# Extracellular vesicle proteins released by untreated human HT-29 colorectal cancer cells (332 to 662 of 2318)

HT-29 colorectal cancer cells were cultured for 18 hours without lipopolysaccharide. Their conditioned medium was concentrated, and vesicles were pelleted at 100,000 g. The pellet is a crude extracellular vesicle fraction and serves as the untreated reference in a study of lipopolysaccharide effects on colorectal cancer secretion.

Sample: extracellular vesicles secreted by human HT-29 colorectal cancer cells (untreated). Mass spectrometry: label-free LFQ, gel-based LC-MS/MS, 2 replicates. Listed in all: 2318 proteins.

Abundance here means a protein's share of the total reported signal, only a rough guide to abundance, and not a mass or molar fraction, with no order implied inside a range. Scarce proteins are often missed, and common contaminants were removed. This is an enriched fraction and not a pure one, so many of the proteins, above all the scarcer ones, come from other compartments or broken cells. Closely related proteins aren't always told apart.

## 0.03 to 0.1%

| gene name | accession | description | annotated in |
| --- | --- | --- | --- |
| ACSL4 | O60488 | Long-chain-fatty-acid--CoA ligase 4 | mitochondrion and peroxisome |
| ACTR3 | P61158 | Actin-related protein 3 | cytoplasm and cytoskeleton |
| AGR2 | O95994 | Anterior gradient protein 2 homolog | secreted and endoplasmic reticulum |
| AKR1C3 | P42330 | Aldo-keto reductase family 1 member C3 | cytoplasm |
| ALDOC | P09972 | Fructose-bisphosphate aldolase C |  |
| ANXA7 | P20073 | Annexin A7 |  |
| APLP2 | Q06481 | Amyloid beta precursor like protein 2 | cell membrane and nucleus |
| APRT | P07741 | Adenine phosphoribosyltransferase | cytoplasm |
| ARF6 | P62330 | ADP-ribosylation factor 6 | cytoplasm and cytosol |
| ARPC1B | O15143 | Actin-related protein 2/3 complex subunit 1B | cytoplasm and cytoskeleton |
| ARPC3 | O15145 | Actin-related protein 2/3 complex subunit 3 | cytoplasm and cytoskeleton |
| ARPC4 | P59998 | Actin-related protein 2/3 complex subunit 4 | cytoplasm and cytoskeleton |
| ATP2B1/ATP2B2 | P20020 | Plasma membrane calcium-transporting ATPase 1 | cell membrane and basolateral cell membrane |
| ATP6AP2 | O75787 | Renin receptor | endoplasmic reticulum and lysosome |
| BAIAP2 | Q9UQB8 | BAR/IMD domain-containing adapter protein 2 | cytoplasm and membrane |
| CAB39 | Q9Y376 | Calcium-binding protein 39 | cytoplasm |
| CAD | P27708 | Multifunctional protein CAD | cytoplasm and nucleus |
| CAPG | P40121 | Macrophage-capping protein | nucleus and cytoplasm |
| CAPN1 | P07384 | Calpain-1 catalytic subunit | cytoplasm and cell membrane |
| CAPZA1 | P52907 | F-actin-capping protein subunit alpha-1 | cytoplasm and cytoskeleton |
| CDK1 | P06493 | Cyclin-dependent kinase 1 | nucleus and cytoplasm |
| CHMP1A | Q9HD42 | Charged multivesicular body protein 1a | cytoplasm and endosome membrane |
| CHMP1B | Q7LBR1 | Charged multivesicular body protein 1b | cytoplasm and cytosol |
| CHMP2B | Q9UQN3 | Charged multivesicular body protein 2b | cytoplasm and cytosol |
| CHMP3 | Q9Y3E7 | Charged multivesicular body protein 3 | cytoplasm and cytosol |
| CHMP5 | Q9NZZ3 | Charged multivesicular body protein 5 | cytoplasm and cytosol |
| COL18A1 | P39060 | Collagen alpha-1(XVIII) chain | secreted and extracellular space |
| CORO1C/CORO6 | Q9ULV4 | Coronin-1C | cell membrane and cell projection |
| CPNE1 | Q99829 | Copine-1 | nucleus and cytoplasm |
| CPNE3 | O75131 | Copine-3 | nucleus and cytoplasm |
| CSTB | P04080 | Cystatin-B | cytoplasm and nucleus |
| CTSC | P53634 | Dipeptidyl peptidase 1 | lysosome |
| CTSZ | Q9UBR2 | Cathepsin Z | lysosome |
| DDX17 | Q92841 | Probable ATP-dependent RNA helicase DDX17 | nucleus and nucleolus |
| DDX39B | Q13838 | Spliceosome RNA helicase DDX39B | nucleus and cytoplasm |
| DPYSL2 | Q16555 | Dihydropyrimidinase-related protein 2 | cytoplasm and cytosol |
| DSG2 | Q14126 | Desmoglein-2 | cell membrane and cell junction |
| DSP | P15924 | Desmoplakin | cell junction and desmosome |
| EEF1D | P29692 | Elongation factor 1-delta | nucleus |
| EFNB1 | P98172 | Ephrin-B1 | cell membrane and membrane raft |
| EGFR | P00533 | Epidermal growth factor receptor | cell membrane and endoplasmic reticulum |
| EIF2S3/EIF2S3B | P41091 | Eukaryotic translation initiation factor 2 subunit 3 | cytoplasm and cytosol |
| EIF3B | P55884 | Eukaryotic translation initiation factor 3 subunit B | cytoplasm and stress granule |
| EIF6 | P56537 | Eukaryotic translation initiation factor 6 | cytoplasm and nucleus |
| FAM3C | Q92520 | Protein FAM3C | secreted and cytoplasmic vesicle |
| FKBP4 | Q02790 | Peptidyl-prolyl cis-trans isomerase FKBP4 | cytoplasm and cytosol |
| FRAS1 | Q86XX4 | Extracellular matrix organizing protein FRAS1 | cell membrane |
| FUBP1 | Q96AE4 | Far upstream element-binding protein 1 | nucleus |
| GDF15 | Q99988 | Growth/differentiation factor 15 | secreted |
| GNA11 | P29992 | Guanine nucleotide-binding protein subunit alpha-11 | cell membrane and cytoplasm |
| GNA13 | Q14344 | Guanine nucleotide-binding protein subunit alpha-13 | cell membrane and melanosome |
| GNAI1 | P63096 | Guanine nucleotide-binding protein G(i) subunit alpha-1 | nucleus and cytoplasm |
| GNS | P15586 | N-acetylglucosamine-6-sulfatase | lysosome |
| H1-0 | P07305 | Histone H1.0 | nucleus and chromosome |
| HEXB | P07686 | Beta-hexosaminidase subunit beta | lysosome and cytoplasmic vesicle |
| HMGA1 | P17096 | High mobility group protein HMG-I/HMG-Y | nucleus and chromosome |
| HNRNPD | Q14103 | Heterogeneous nuclear ribonucleoprotein D0 | nucleus and cytoplasm |
| HNRNPL | P14866 | Heterogeneous nuclear ribonucleoprotein L | nucleus and nucleoplasm |
| HYOU1/TEX15 | Q9Y4L1 | Hypoxia up-regulated protein 1 | endoplasmic reticulum |
| IGFBP4 | P22692 | Insulin-like growth factor-binding protein 4 | secreted |
| ILF3 | Q12906 | Interleukin enhancer-binding factor 3 | nucleus and nucleolus |
| IMPDH2 | P12268 | Inosine-5'-monophosphate dehydrogenase 2 | cytoplasm and nucleus |
| IPO5 | O00410 | Importin-5 | cytoplasm and nucleus |
| IQGAP2 | Q13576 | Ras GTPase-activating-like protein IQGAP2 |  |
| ITGA1 | P56199 | Integrin alpha-1 | membrane |
| ITGB5 | P18084 | Integrin beta-5 | cell membrane |
| KARS1 | Q15046 | Lysine--tRNA ligase | cytoplasm and cytosol |
| LAMA5 | O15230 | Laminin subunit alpha-5 | secreted and extracellular space |
| LDLR | P01130 | Low-density lipoprotein receptor | cell membrane and membrane |
| LGALS1 | P09382 | Galectin-1 | secreted and extracellular space |
| LGMN | Q99538 | Legumain | lysosome |
| LIN7C/LIN7A/LIN7B | Q9NUP9 | Protein lin-7 homolog C | cell membrane and basolateral cell membrane |
| MFGE8 | Q08431 | Lactadherin | membrane and secreted |
| MTHFD1 | P11586 | C-1-tetrahydrofolate synthase, cytoplasmic | cytoplasm |
| MYO18A | Q92614 | Unconventional myosin-XVIIIa | Golgi and cytoplasm |
| MYO6 | Q9UM54 | Unconventional myosin-VI | Golgi and nucleus |
| NAMPT | P43490 | Nicotinamide phosphoribosyltransferase | nucleus and cytoplasm |
| NCKAP1/NCKAP1L | Q9Y2A7 | Nck-associated protein 1 | cell membrane and cell projection |
| NHERF1 | O14745 | Na(+)/H(+) exchange regulatory cofactor NHE-RF1 | cytoplasm and apical cell membrane |
| NT5E | P21589 | 5'-nucleotidase | cell membrane |
| NUCB1 | Q02818 | Nucleobindin-1 | Golgi and cytoplasm |
| PACSIN2 | Q9UNF0 | Protein kinase C and casein kinase substrate in neurons protein 2 | cytoplasm and cytoskeleton |
| PAFAH1B3 | Q15102 | Platelet-activating factor acetylhydrolase IB subunit alpha1 | cytoplasm |
| PAICS | P22234 | Bifunctional phosphoribosylaminoimidazole carboxylase/phosphoribosylaminoimidazole succinocarboxamide synthetase |  |
| PARP1 | P09874 | Poly [ADP-ribose] polymerase 1 | chromosome and nucleus |
| PCMT1 | P22061 | Protein-L-isoaspartate(D-aspartate) O-methyltransferase | cytoplasm and cytosol |
| PDCD10 | Q9BUL8 | Programmed cell death protein 10 | cytoplasm and Golgi |
| PFKP | Q01813 | ATP-dependent 6-phosphofructokinase, platelet type | cytoplasm |
| PKP3 | Q9Y446 | Plakophilin-3 | nucleus and cell junction |
| PLOD1 | Q02809 | Procollagen-lysine,2-oxoglutarate 5-dioxygenase 1 | rough endoplasmic reticulum membrane |
| PLS3 | P13797 | Plastin-3 | cytoplasm |
| PLSCR1 | O15162 | Phospholipid scramblase 1 | cell membrane and nucleus |
| PRMT1 | Q99873 | Protein arginine N-methyltransferase 1 | nucleus and nucleoplasm |
| PROCR | Q9UNN8 | Endothelial protein C receptor | membrane |
| PSAT1 | Q9Y617 | Phosphoserine aminotransferase |  |
| PSMA1 | P25786 | Proteasome subunit alpha type-1 | cytoplasm and nucleus |
| PSMA3 | P25788 | Proteasome subunit alpha type-3 | cytoplasm and nucleus |
| PSMA4 | P25789 | Proteasome subunit alpha type-4 | cytoplasm and nucleus |
| PSMA5 | P28066 | Proteasome subunit alpha type-5 | cytoplasm and nucleus |
| PSMA7/PSMA8 | O14818 | Proteasome subunit alpha type-7 | cytoplasm and nucleus |
| PSMD11 | O00231 | 26S proteasome non-ATPase regulatory subunit 11 | nucleus and cytoplasm |
| PSMD2 | Q13200 | 26S proteasome non-ATPase regulatory subunit 2 |  |
| PSME1 | Q06323 | Proteasome activator complex subunit 1 |  |
| PSME2 | Q9UL46 | Proteasome activator complex subunit 2 |  |
| PTBP1 | P26599 | Polypyrimidine tract-binding protein 1 | nucleus |
| PVR | P15151 | Poliovirus receptor | cell membrane and secreted |
| RAB14 | P61106 | Ras-related protein Rab-14 | recycling endosome and early endosome membrane |
| RAB8A | P61006 | Ras-related protein Rab-8A | cell membrane and Golgi |
| RACGAP1 | Q9H0H5 | Rac GTPase-activating protein 1 | nucleus and cytoplasm |
| RANBP1 | P43487 | Ran-specific GTPase-activating protein |  |
| RARS1 | P54136 | Arginine--tRNA ligase, cytoplasmic | cytoplasm and cytosol |
| RCC2 | Q9P258 | Protein RCC2 | nucleus and nucleolus |
| RNPEP | Q9H4A4 | Aminopeptidase B | secreted |
| RP2 | O75695 | Protein XRP2 | cell membrane and cell projection |
| RPL11 | P62913 | Large ribosomal subunit protein uL5 | nucleus and nucleolus |
| RPL12 | P30050 | Large ribosomal subunit protein uL11 | cytoplasm |
| RPL18A | Q02543 | Large ribosomal subunit protein eL20 | cytoplasm |
| RPL27 | P61353 | Large ribosomal subunit protein eL27 | cytoplasm and cytosol |
| RPL27A | P46776 | Large ribosomal subunit protein uL15 | cytoplasm |
| RPL30 | P62888 | Large ribosomal subunit protein eL30 | cytoplasm |
| RPLP0/RPLP0P6 | P05388 | Large ribosomal subunit protein uL10 | nucleus and cytoplasm |
| RPS13 | P62277 | Small ribosomal subunit protein uS15 | cytoplasm and nucleus |
| RPS14 | P62263 | Small ribosomal subunit protein uS11 | cytoplasm and nucleus |
| RPS15A | P62244 | Small ribosomal subunit protein uS8 | cytoplasm and nucleus |
| RPS26/RPS26P11 | P62854 | Small ribosomal subunit protein eS26 | cytoplasm and cytosol |
| RPS27 | P42677 | Small ribosomal subunit protein eS27 | cytoplasm and nucleus |
| RPS7 | P62081 | Small ribosomal subunit protein eS7 | cytoplasm and cytoskeleton |
| S100A4 | P26447 | Protein S100-A4 | secreted and nucleus |
| S100P | P25815 | Protein S100-P | nucleus and cytoplasm |
| SF3B3 | Q15393 | Splicing factor 3B subunit 3 | nucleus |
| SNRPD2 | P62316 | Small nuclear ribonucleoprotein Sm D2 | cytoplasm and cytosol |
| SQSTM1 | Q13501 | Sequestosome-1 | cytoplasmic vesicle and autophagosome |
| TGM2/TGM5 | P21980 | Protein-glutamine gamma-glutamyltransferase 2 | cytoplasm and cytosol |
| TLN1 | Q9Y490 | Talin-1 | cell projection and ruffle membrane |
| TSG101 | Q99816 | Tumor susceptibility gene 101 protein | cytoplasm and early endosome membrane |
| TXN | P10599 | Thioredoxin | nucleus and cytoplasm |
| UBE2N | P61088 | Ubiquitin-conjugating enzyme E2 N | nucleus and cytoplasm |
| UGP2 | Q16851 | UTP--glucose-1-phosphate uridylyltransferase | cytoplasm |
| VASP | P50552 | Vasodilator-stimulated phosphoprotein | cytoplasm and cytoskeleton |
| VPS28 | Q9UK41 | Vacuolar protein sorting-associated protein 28 homolog | cell membrane and late endosome membrane |
| VPS35 | Q96QK1 | Vacuolar protein sorting-associated protein 35 | cytoplasm and membrane |
| WARS1 | P23381 | Tryptophan--tRNA ligase, cytoplasmic | cytoplasm |
| ZBTB8OS | Q8IWT0 | Protein archease |  |

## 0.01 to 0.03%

| gene name | protein id | protein | annotated in |
| --- | --- | --- | --- |
| ACACA | Q13085 | Acetyl-CoA carboxylase 1 | cytoplasm and cytosol |
| ACAT2 | Q9BWD1 | Acetyl-CoA acetyltransferase, cytosolic | cytoplasm and cytosol |
| AHCYL1 | O43865 | S-adenosylhomocysteine hydrolase-like protein 1 | endoplasmic reticulum and cytoplasm |
| APEH | P13798 | Acylamino-acid-releasing enzyme | cytoplasm |
| ARCN1 | P48444 | Coatomer subunit delta | cytoplasm and Golgi |
| ASNS | P08243 | Asparagine synthetase [glutamine-hydrolyzing] |  |
| CA12 | O43570 | Carbonic anhydrase 12 | membrane and cell membrane |
| CACYBP | Q9HB71 | Calcyclin-binding protein | nucleus and cytoplasm |
| CALR | P27797 | Calreticulin | endoplasmic reticulum and cytoplasm |
| CAPNS1/CAPNS2 | P04632 | Calpain small subunit 1 | cytoplasm and cell membrane |
| CARS1 | P49589 | Cysteine--tRNA ligase, cytoplasmic | cytoplasm |
| CBR1 | P16152 | Carbonyl reductase [NADPH] 1 | cytoplasm |
| CD47 | Q08722 | Leukocyte surface antigen CD47 | cell membrane |
| CD55 | P08174 | Complement decay-accelerating factor | cell membrane and secreted |
| CD81 | P60033 | CD81 antigen | cell membrane and basolateral cell membrane |
| CDCP1 | Q9H5V8 | CUB domain-containing protein 1 | cell membrane and secreted |
| CFB | P00751 | Complement factor B | secreted and cell surface |
| CHMP4C | Q96CF2 | Charged multivesicular body protein 4c | cytoplasm and cytosol |
| CIB1 | Q99828 | Calcium and integrin-binding protein 1 | membrane and cell membrane |
| CKB | P12277 | Creatine kinase B-type | cytoplasm and cytosol |
| CLEC3A | O75596 | C-type lectin domain family 3 member A | secreted |
| COPA | P53621 | Coatomer subunit alpha | cytoplasm and Golgi |
| COPB1 | P53618 | Coatomer subunit beta | cytoplasm and Golgi |
| COPB2 | P35606 | Coatomer subunit beta' | cytoplasm and cytosol |
| CORO1B | Q9BR76 | Coronin-1B | cytoplasm and cytoskeleton |
| COTL1 | Q14019 | Coactosin-like protein | cytoplasm and cytoskeleton |
| CSNK2A1/CSNK2A3 | P68400 | Casein kinase II subunit alpha | nucleus |
| CTTN | Q14247 | Src substrate cortactin | cytoplasm and cytoskeleton |
| CXADR | P78310 | Coxsackievirus and adenovirus receptor | cell membrane and basolateral cell membrane |
| CYRIB/CYRIA | Q9NUQ9 | CYFIP-related Rac1 interactor B | membrane and mitochondrion |
| CYSTM1 | Q9H1C7 | Cysteine-rich and transmembrane domain-containing protein 1 | membrane |
| DAG1 | Q14118 | Dystroglycan 1 | secreted and extracellular space |
| DBI | P07108 | Acyl-CoA-binding protein | endoplasmic reticulum and Golgi |
| DDAH1 | O94760 | N(G),N(G)-dimethylarginine dimethylaminohydrolase 1 |  |
| DDAH2 | O95865 | Putative hydrolase DDAH2 | cytoplasm and mitochondrion |
| DHX15 | O43143 | ATP-dependent RNA helicase DHX15 | nucleus and nucleolus |
| DNAJA1 | P31689 | DnaJ homolog subfamily A member 1 | membrane and cytoplasm |
| EHD2 | Q9NZN4 | EH domain-containing protein 2 | cell membrane and membrane |
| EIF2S1 | P05198 | Eukaryotic translation initiation factor 2 subunit 1 | cytoplasm and stress granule |
| EIF3A | Q14152 | Eukaryotic translation initiation factor 3 subunit A | cytoplasm |
| EIF3C/EIF3CL | Q99613 | Eukaryotic translation initiation factor 3 subunit C | cytoplasm |
| EIF3I | Q13347 | Eukaryotic translation initiation factor 3 subunit I | cytoplasm |
| EIF3L | Q9Y262 | Eukaryotic translation initiation factor 3 subunit L | cytoplasm |
| EIF4A3 | P38919 | Eukaryotic initiation factor 4A-III | nucleus and cytoplasm |
| EPB41L2 | O43491 | Band 4.1-like protein 2 | cytoplasm and cytoskeleton |
| EPHB4/EPHA8 | P54760 | Ephrin type-B receptor 4 | cell membrane |
| FABP5/FABP5P3 | Q01469 | Fatty acid-binding protein 5 | cytoplasm and nucleus |
| FDPS | P14324 | Farnesyl pyrophosphate synthase | cytoplasm |
| FLOT1 | O75955 | Flotillin-1 | cell membrane and endosome |
| FSCN1 | Q16658 | Fascin | cytoplasm and cytosol |
| FTH1 | P02794 | Ferritin heavy chain | cytoplasm and lysosome |
| GART | P22102 | Trifunctional purine biosynthetic protein adenosine-3 |  |
| GGCT | O75223 | Gamma-glutamylcyclotransferase |  |
| GLG1 | Q92896 | Golgi apparatus protein 1 | Golgi and cytoplasm |
| GMPS | P49915 | GMP synthase [glutamine-hydrolyzing] | cytoplasm and cytosol |
| GNG12 | Q9UBI6 | Guanine nucleotide-binding protein G(I)/G(S)/G(O) subunit gamma-12 | cell membrane |
| GOT1 | P17174 | Aspartate aminotransferase, cytoplasmic | cytoplasm |
| GRB2 | P62993 | Growth factor receptor-bound protein 2 | nucleus and cytoplasm |
| GSPT1/GSPT2 | P15170 | Eukaryotic peptide chain release factor GTP-binding subunit ERF3A |  |
| GSS | P48637 | Glutathione synthetase |  |
| H2AZ2/H2AZ1 | Q71UI9 | Histone H2A.V | nucleus and chromosome |
| HARS1 | P12081 | Histidine--tRNA ligase, cytoplasmic | cytoplasm |
| HEXA | P06865 | Beta-hexosaminidase subunit alpha | lysosome |
| HINT1 | P49773 | Adenosine 5'-monophosphoramidase HINT1 | cytoplasm and nucleus |
| HNRNPA3 | P51991 | Heterogeneous nuclear ribonucleoprotein A3 | nucleus |
| HNRNPF | P52597 | Heterogeneous nuclear ribonucleoprotein F | nucleus and nucleoplasm |
| HNRNPH1 | P31943 | Heterogeneous nuclear ribonucleoprotein H | nucleus and nucleoplasm |
| HNRNPM | P52272 | Heterogeneous nuclear ribonucleoprotein M | nucleus and nucleolus |
| HPRT1 | P00492 | Hypoxanthine-guanine phosphoribosyltransferase | cytoplasm |
| HRAS | P01112 | GTPase HRas | cell membrane and Golgi |
| HS3ST1 | O14792 | Heparan sulfate glucosamine 3-O-sulfotransferase 1 | Golgi |
| IARS1 | P41252 | Isoleucine--tRNA ligase, cytoplasmic | cytoplasm and cytosol |
| ICAM1 | P05362 | Intercellular adhesion molecule 1 | membrane |
| IGFBP3 | P17936 | Insulin-like growth factor-binding protein 3 | secreted and nucleus |
| IGFBP6 | P24592 | Insulin-like growth factor-binding protein 6 | secreted |
| IGSF3 | O75054 | Immunoglobulin superfamily member 3 | membrane |
| IGSF8 | Q969P0 | Immunoglobulin superfamily member 8 | cell membrane |
| IPO7 | O95373 | Importin-7 | cytoplasm and nucleus |
| ISG15 | P05161 | Ubiquitin-like protein ISG15 | cytoplasm and secreted |
| ITGB6 | P18564 | Integrin beta-6 | cell membrane and cell junction |
| KHSRP | Q92945 | Far upstream element-binding protein 2 | nucleus and cytoplasm |
| KIF5B/KIF5A | P33176 | Kinesin-1 heavy chain | cytoplasm and cytoskeleton |
| LAMC1 | P11047 | Laminin subunit gamma-1 | secreted and extracellular space |
| LAMP1 | P11279 | Lysosome-associated membrane glycoprotein 1 | lysosome and endosome membrane |
| LAP3 | P28838 | Cytosol aminopeptidase | cytoplasm |
| LARS1 | Q9P2J5 | Leucine--tRNA ligase, cytoplasmic | cytoplasm |
| LASP1 | Q14847 | LIM and SH3 domain protein 1 | cytoplasm and cell cortex |
| LIMA1 | Q9UHB6 | LIM domain and actin-binding protein 1 | cytoplasm and cell junction |
| LLGL2 | Q6P1M3 | LLGL scribble cell polarity complex component 2 | cytoplasm |
| LMNB1 | P20700 | Lamin-B1 | nucleus |
| LTA4H | P09960 | Leukotriene A-4 hydrolase | cytoplasm |
| LYPLA1 | O75608 | Acyl-protein thioesterase 1 | cytoplasm and cell membrane |
| MAPRE1 | Q15691 | Microtubule-associated protein RP/EB family member 1 | cytoplasm and cytoskeleton |
| MAT2A | P31153 | S-adenosylmethionine synthase isoform type-2 |  |
| MDH2 | P40926 | Malate dehydrogenase, mitochondrial | mitochondrion |
| MINK1 | Q8N4C8 | Misshapen-like kinase 1 | cytoplasm and postsynaptic density |
| MOB1A | Q9H8S9 | MOB kinase activator 1A |  |
| MTAP | Q13126 | S-methyl-5'-thioadenosine phosphorylase | cytoplasm and nucleus |
| MYL12A/MYL12B/MYL9 | P19105 | Myosin regulatory light chain 12A |  |
| MYO1B | O43795 | Unconventional myosin-Ib |  |
| MYOF | Q9NZM1 | Myoferlin | cell membrane and nucleus |
| NAP1L4 | Q99733 | Nucleosome assembly protein 1-like 4 | nucleus and cytoplasm |
| NAPA | P54920 | Alpha-soluble NSF attachment protein | cell membrane |
| NAPRT | Q6XQN6 | Nicotinate phosphoribosyltransferase | cytoplasm and cytosol |
| NDRG1 | Q92597 | Protein NDRG1 | cytoplasm and cytosol |
| NONO | Q15233 | Non-POU domain-containing octamer-binding protein | nucleus and nucleolus |
| NPC2 | P61916 | NPC intracellular cholesterol transporter 2 | secreted and endoplasmic reticulum |
| NRBP1 | Q9UHY1 | Nuclear receptor-binding protein | cytoplasm and cell cortex |
| NUDC | Q9Y266 | Nuclear migration protein nudC | cytoplasm and cytoskeleton |
| OLA1 | Q9NTK5 | Obg-like ATPase 1 | cytoplasm and nucleus |
| OTUB1 | Q96FW1 | Ubiquitin thioesterase OTUB1 | cytoplasm |
| PALS2 | Q9NZW5 | Protein PALS2 | membrane |
| PAM | P19021 | Peptidyl-glycine alpha-amidating monooxygenase | cytoplasmic vesicle and secretory vesicle membrane |
| PCBP2/PCBP3 | Q15366 | Poly(rC)-binding protein 2 | nucleus and cytoplasm |
| PDIA6 | Q15084 | Protein disulfide-isomerase A6 | endoplasmic reticulum and cell membrane |
| PFN2 | P35080 | Profilin-2 | cytoplasm and cytoskeleton |
| PHGDH | O43175 | D-3-phosphoglycerate dehydrogenase |  |
| PLS1 | Q14651 | Plastin-1 | cytoplasm and cell projection |
| PLSCR3 | Q9NRY6 | Phospholipid scramblase 3 | mitochondrion and nucleus |
| PNP | P00491 | Purine nucleoside phosphorylase | cytoplasm |
| PROM1 | O43490 | Prominin-1 | apical cell membrane and cell projection |
| PRPF19 | Q9UMS4 | Pre-mRNA-processing factor 19 | nucleus and nucleoplasm |
| PSMB4 | P28070 | Proteasome subunit beta type-4 | cytoplasm and nucleus |
| PSMB5 | P28074 | Proteasome subunit beta type-5 | cytoplasm and nucleus |
| PSMB6 | P28072 | Proteasome subunit beta type-6 | cytoplasm and nucleus |
| PSMC1 | P62191 | 26S proteasome regulatory subunit 4 | cytoplasm and nucleus |
| PSMC2 | P35998 | 26S proteasome regulatory subunit 7 | cytoplasm |
| PSMD3 | O43242 | 26S proteasome non-ATPase regulatory subunit 3 |  |
| PTGES3 | Q15185 | Prostaglandin E synthase 3 | cytoplasm |
| RAB2A | P61019 | Ras-related protein Rab-2A | endoplasmic reticulum and melanosome |
| RALY | Q9UKM9 | RNA-binding protein Raly | nucleus |
| RDX | P35241 | Radixin | cell membrane and cytoplasm |
| RHOG | P84095 | Rho-related GTP-binding protein RhoG | cell membrane |
| RNASET2 | O00584 | Ribonuclease T2 | secreted and lysosome |
| RNF213 | Q63HN8 | E3 ubiquitin-protein ligase RNF213 | cytoplasm and cytosol |
| RNH1 | P13489 | Ribonuclease inhibitor | cytoplasm and nucleus |
| ROCK2 | O75116 | Rho-associated protein kinase 2 | cytoplasm and cell membrane |
| RPL13A/RPL13AP3 | P40429 | Large ribosomal subunit protein uL13 | cytoplasm |
| RPL21 | P46778 | Large ribosomal subunit protein eL21 | cytoplasm and cytosol |
| RPL26 | P61254 | Large ribosomal subunit protein uL24 | cytoplasm |
| RPL28 | P46779 | Large ribosomal subunit protein eL28 | cytoplasm |
| RPL35 | P42766 | Large ribosomal subunit protein uL29 | cytoplasm |
| RPL35A | P18077 | Large ribosomal subunit protein eL33 | cytoplasm |
| RPL36 | Q9Y3U8 | Large ribosomal subunit protein eL36 | cytoplasm and cytosol |
| RPL6 | Q02878 | Large ribosomal subunit protein eL6 | cytoplasm and cytosol |
| RPL9 | P32969 | Large ribosomal subunit protein uL6 | cytoplasm |
| RPS17 | P08708 | Small ribosomal subunit protein eS17 | cytoplasm and nucleus |
| RPS20 | P60866 | Small ribosomal subunit protein uS10 | cytoplasm |
| RPS23 | P62266 | Small ribosomal subunit protein uS12 | cytoplasm and cytosol |
| RPS25 | P62851 | Small ribosomal subunit protein eS25 | cytoplasm |
| RPS5 | P46782 | Small ribosomal subunit protein uS7 | cytoplasm and nucleus |
| RTN4 | Q9NQC3 | Reticulon-4 | endoplasmic reticulum and cell membrane |
| SARS1 | P49591 | Serine--tRNA ligase, cytoplasmic | cytoplasm and nucleus |
| SCRIB | Q14160 | Protein scribble homolog | cell membrane and cell junction |
| SEMA4B | Q9NPR2 | Semaphorin-4B | membrane |
| SERINC5 | Q86VE9 | Serine incorporator 5 | cell membrane and cytoplasm |
| SERPINB6 | P35237 | Serpin B6 | cytoplasm |
| SET | Q01105 | Protein SET | cytoplasm and cytosol |
| SF3B1 | O75533 | Splicing factor 3B subunit 1 | nucleus |
| SH3BGRL3 | Q9H299 | SH3 domain-binding glutamic acid-rich-like protein 3 | cytoplasm and cytosol |
| SLC25A5/SLC25A31 | P05141 | ADP/ATP translocase 2 | mitochondrion and membrane |
| SLC39A10 | Q9ULF5 | Zinc transporter ZIP10 | cell membrane and apical cell membrane |
| SLC44A1 | Q8WWI5 | Choline transporter-like protein 1 | cell membrane and mitochondrion |
| SNAP23 | O00161 | Synaptosomal-associated protein 23 | cell membrane and synapse |
| SRC | P12931 | Proto-oncogene tyrosine-protein kinase Src | cell membrane and mitochondrion |
| SRSF3 | P84103 | Serine/arginine-rich splicing factor 3 | nucleus and cytoplasm |
| SSBP1 | Q04837 | Single-stranded DNA-binding protein, mitochondrial | mitochondrion |
| STRAP | Q9Y3F4 | Serine-threonine kinase receptor-associated protein | cytoplasm and nucleus |
| STX4 | Q12846 | Syntaxin-4 | cell membrane and cell projection |
| SYNGR2 | O43760 | Synaptogyrin-2 | cytoplasmic vesicle membrane and cytoplasmic vesicle |
| TACSTD2 | P09758 | Tumor-associated calcium signal transducer 2 | membrane |
| TBCA | O75347 | Tubulin-specific chaperone A | cytoplasm and cytoskeleton |
| TMED10 | P49755 | Transmembrane emp24 domain-containing protein 10 | endoplasmic reticulum and Golgi |
| TPM4 | P67936 | Tropomyosin alpha-4 chain | cytoplasm and cytoskeleton |
| TRIM28 | Q13263 | Transcription intermediary factor 1-beta | nucleus |
| TSPAN14 | Q8NG11 | Tetraspanin-14 | cell membrane |
| TSPAN8 | P19075 | Tetraspanin-8 | cell membrane |
| TWF1 | Q12792 | Twinfilin-1 | cytoplasm and cytoskeleton |
| UBA2 | Q9UBT2 | SUMO-activating enzyme subunit 2 | cytoplasm and nucleus |
| UBE2M | P61081 | NEDD8-conjugating enzyme Ubc12 |  |
| UCHL3 | P15374 | Ubiquitin carboxyl-terminal hydrolase isozyme L3 | cytoplasm |
| VARS1 | P26640 | Valine--tRNA ligase |  |
| VAT1 | Q99536 | Synaptic vesicle membrane protein VAT-1 homolog | cytoplasm and mitochondrion |
| VPS29 | Q9UBQ0 | Vacuolar protein sorting-associated protein 29 | cytoplasm and membrane |
| VTA1 | Q9NP79 | Vacuolar protein sorting-associated protein VTA1 homolog | cytoplasm and endosome membrane |
| VWA1 | Q6PCB0 | von Willebrand factor A domain-containing protein 1 | secreted and extracellular space |
| VWA2 | Q5GFL6 | von Willebrand factor A domain-containing protein 2 | secreted |
| XPO1 | O14980 | Exportin-1 | cytoplasm and nucleus |